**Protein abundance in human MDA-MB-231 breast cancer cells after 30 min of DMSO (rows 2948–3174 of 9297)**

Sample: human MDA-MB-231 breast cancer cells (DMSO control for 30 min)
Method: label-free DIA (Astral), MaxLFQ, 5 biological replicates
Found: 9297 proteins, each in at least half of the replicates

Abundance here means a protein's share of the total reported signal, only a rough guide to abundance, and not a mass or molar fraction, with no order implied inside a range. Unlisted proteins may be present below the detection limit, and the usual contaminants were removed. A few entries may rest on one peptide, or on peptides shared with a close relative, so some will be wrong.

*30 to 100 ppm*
AAR2 [Q9Y312]; AATF [Q9NY61]; ABHD16A [O95870]; ACBD5 [Q5T8D3]; ACBD6 [Q9BR61]; ACOT2 [P49753]; AFDN [P55196]; AGTRAP [Q6RW13]; AIFM2 [Q9BRQ8]; AK6 [Q9Y3D8]; AKT2 [P31751].
ALAD [P13716]; ALDH6A1 [Q02252]; ALG5 [Q9Y673]; ANKFY1 [Q9P2R3]; AP1S1 [P61966]; ARHGAP35 [Q9NRY4]; ARID1A [O14497]; ARIH1 [Q9Y4X5]; ARL6IP6 [Q8N6S5]; BCAP29 [Q9UHQ4]; BCL10 [O95999].
BROX [Q5VW32]; CARS2 [Q9HA77]; CASP4 [P49662]; CBL [P22681]; CCDC12 [Q8WUD4]; CCNA2 [P20248]; CKB [P12277]; CNOT3 [O75175]; COPS7A [Q9UBW8]; CPT1A [P50416]; CTH [P32929].
CTTNBP2NL [Q9P2B4]; DARS2 [Q6PI48]; DCTN3 [O75935]; DERL2 [Q9GZP9]; DGCR8 [Q8WYQ5]; DHPS [P49366]; DHX16 [O60231]; DIP2B [Q9P265]; DUSP23 [Q9BVJ7]; EIF4G3 [O43432]; ELOF1 [P60002].
ELP1 [O95163]; EMG1 [Q92979]; EPS8 [Q12929]; EXOC2 [Q96KP1]; EXOC8 [Q8IYI6]; EXOSC1 [Q9Y3B2]; EXOSC5 [Q9NQT4]; FAM107B [Q9H098]; FAM98A [Q8NCA5]; FCHO2 [Q0JRZ9]; FDX1 [P10109].
FHL3 [Q13643]; FNBP1 [Q96RU3]; GABPA [Q06546]; GATAD2B [Q8WXI9]; GATD1 [Q8NB37]; GFM1 [Q96RP9]; GIT1 [Q9Y2X7]; GMPR2 [Q9P2T1]; GNAQ [P50148]; GPD1L [Q8N335]; GPN1 [Q9HCN4].
GSK3A [P49840]; GYG1 [P46976]; HBS1L [Q9Y450]; HMGN1 [P05114]; HSPBP1 [Q9NZL4]; IGF2BP3 [O00425]; IKBKG [Q9Y6K9]; INPP4B [O15327]; INTS3 [Q68E01]; ITGB5 [P18084]; KIF2A [O00139].
KIFAP3 [Q92845]; LAMB1 [P07942]; LANCL2 [Q9NS86]; LIG1 [P18858]; LITAF [Q99732]; LZTFL1 [Q9NQ48]; MARK2 [Q7KZI7]; METTL14 [Q9HCE5]; MFAP1 [P55081]; MMUT [P22033]; MORC3 [Q14149].
MRPL24 [Q96A35]; MRPL58 [Q14197]; MRPS15 [P82914]; MRPS25 [P82663]; MTPAP [Q9NVV4]; NAPG [Q99747]; NCOA5 [Q9HCD5]; NDUFA7 [O95182]; NISCH [Q9Y2I1]; NIT1 [Q86X76]; NMI [Q13287].
NOP10 [Q9NPE3]; NOSIP [Q9Y314]; NXN [Q6DKJ4]; OSBPL9 [Q96SU4]; OTUD4 [Q01804]; OTUD6B [Q8N6M0]; PALS1 [Q8N3R9]; PAXX [Q9BUH6]; PCM1 [Q15154]; PIGK [Q92643]; PIGS [Q96S52].
PIGT [Q969N2]; PIP4K2C [Q8TBX8]; PKN1 [Q16512]; PLEKHA5 [Q9HAU0]; PNPT1 [Q8TCS8]; PON2 [Q15165]; PPAT [Q06203]; PPFIBP1 [Q86W92]; PPIG [Q13427]; PPM1B [O75688]; PPP1R10 [Q96QC0].
PTPRG [P23470]; PUM1 [Q14671]; QTRT1 [Q9BXR0]; RACGAP1 [Q9H0H5]; RBM17 [Q96I25]; RPAP3 [Q9H6T3]; RPE [Q96AT9]; RPP30 [P78346]; RPS6KB1 [P23443]; RRAGA [Q7L523]; RRP7A [Q9Y3A4].
RSF1 [Q96T23]; RUNX2 [Q13950]; SARS2 [Q9NP81]; SEC62 [Q99442]; SLBP [Q14493]; SLC39A10 [Q9ULF5]; SMARCA1 [P28370]; SMARCAD1 [Q9H4L7]; SMARCD2 [Q92925]; SNAPIN [O95295]; SNX17 [Q15036].
SNX21 [Q969T3]; SNX8 [Q9Y5X2]; SPECC1L [Q69YQ0]; SPRY4 [Q9C004]; STAT2 [P52630]; STK39 [Q9UEW8]; STK4 [Q13043]; STRN [O43815]; STX3 [Q13277]; SUPT4H1 [P63272]; TANC2 [Q9HCD6].
TGFBR2 [P37173]; TGOLN2 [O43493]; TMEM126A [Q9H061]; TOR1A [O14656]; TRAF2 [Q12933]; TSPAN14 [Q8NG11]; TUBGCP3 [Q96CW5]; UBR7 [Q8N806]; UBXN7 [O94888]; UFL1 [O94874]; UFSP2 [Q9NUQ7].
USP10 [Q14694]; VAMP7 [P51809]; VPS33A [Q96AX1]; WASH3P/WASH2P [C4AMC7]; WDR26 [Q9H7D7]; WDR3 [Q9UNX4]; WDR55 [Q9H6Y2]; WDR6 [Q9NNW5]; ZEB1 [P37275]; ZFP91 [Q96JP5]; ZNF706 [Q9Y5V0].
ZSWIM8 [A7E2V4].

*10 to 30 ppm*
AGR2 [O95994]; ARAP1 [Q96P48]; ARFGAP3 [Q9NP61]; ASS1 [P00966]; BDH1 [Q02338]; BNIP3 [Q12983]; CDIPT [O14735]; CLASP1 [Q7Z460]; CLGN [O14967]; COMMD2 [Q86X83]; DCTPP1 [Q9H773]; DCUN1D5 [Q9BTE7]; EDC3 [Q96F86]; EI24 [O14681]; EIF4EBP2 [Q13542]; ELMO2 [Q96JJ3]; FAM91A1 [Q658Y4].
FIP1L1 [Q6UN15]; GCA [P28676]; HIP1R [O75146]; HOOK3 [Q86VS8]; LGALS8 [O00214]; LGALS9 [O00182]; LGMN [Q99538]; LPXN [O60711]; MCCC2 [Q9HCC0]; MED4 [Q9NPJ6]; NKRF [O15226]; NUMB [P49757]; NUP188 [Q5SRE5]; OS9 [Q13438]; PCIF1 [Q9H4Z3]; PLRG1 [O43660]; PPP1R9B [Q96SB3].
PREB [Q9HCU5]; PRRC2A [P48634]; PSAP [P07602]; PTK7 [Q13308]; PTPRJ [Q12913]; RAB12 [Q6IQ22]; RAB31 [Q13636]; RBM15 [Q96T37]; RELL1 [Q8IUW5]; RRAGC [Q9HB90]; SEC16A [O15027]; SETD7 [Q8WTS6]; SLC35F6 [Q8N357]; SMYD5 [Q6GMV2]; UQCC1 [Q9NVA1]; UTP4 [Q969X6].